# At4g35850, Pentatricopeptide repeat-containing protein At4g35850, mitochondrial, Arabidopsis thaliana

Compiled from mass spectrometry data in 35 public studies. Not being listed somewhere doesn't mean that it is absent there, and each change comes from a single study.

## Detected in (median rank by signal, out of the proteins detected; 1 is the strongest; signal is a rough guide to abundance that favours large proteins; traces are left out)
• root: #1100 of 6600 (5 studies, 920 to 1800)
• cell suspension culture: #1300 of 4800 (1 study)
• leaf epidermis: #1200 of 3700 (1 study)
• leaf epidermis (Arabidopsis thaliana with Fusarium graminearum): #1300 of 3600 (1 study)
• cultured cells: #1700 of 3500 (3 studies, 1300 to 2000)
• leaf: #1700 of 3400 (2 studies, 1600 to 1800)
• seedling: #2100 of 4900 (11 studies, middle half 1700 to 2700)
• whole plant: #2100 of 4800 (4 studies, 1500 to 3600)
• shoot: #2500 of 5200 (4 studies, 1500 to 2800)
• mature pollen: #2200 of 3700 (1 study)
• seed: #3700 of 7800 (1 study)

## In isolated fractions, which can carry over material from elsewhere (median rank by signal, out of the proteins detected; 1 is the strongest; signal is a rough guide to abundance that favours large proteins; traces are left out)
• cell suspension culture, soluble fraction: #960 of 6000 (1 study)

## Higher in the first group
• ciaf1-1 mutant vs wild type Col-0 [leaves of mature rosette of Arabidopsis thaliana]: 1.3-fold (n=2)
• lincomycin vs untreated, in Col-0 [6-day-old Arabidopsis thaliana Col-0 seedlings]: 1.5-fold (n=3)
• lon1-1 mutant vs wild type Col-0 [8-day-old dark-grown seedlings of Arabidopsis thaliana]: 2.4-fold (n=3)
• proUBQ10::sfGFP-MfnG (OMY-producing) vs wild type [shoots of 14-day-old Arabidopsis thaliana seedlings grown on MS Gelzan plates]: 1.5-fold (n=3)

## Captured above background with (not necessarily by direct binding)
• IMTACT affinity-purified vs crude mitochondrial fraction, flower buds [mitochondria from flower buds of Arabidopsis thaliana expressing the IMTACT construct]: 2.2-fold (n=4)
• UV crosslinked vs non-crosslinked oligo(dT) capture [oligo(dT) RNA interactome capture pull-downs from leaves of mature Arabidopsis thaliana Col-0 plants]: quantified only in UV crosslinked (n=4)
• mtIF3-HA pull-down vs wild-type control pull-down [anti-HA pull-downs from mitochondria purified from Arabidopsis thaliana]: 8.3-fold (n=2)
• mRACE pull-down of MTF-labelled mitochondria vs wild-type negative control, seedlings [mRACE affinity purifications from seedlings of Arabidopsis thaliana]: 2.7-fold (n=4)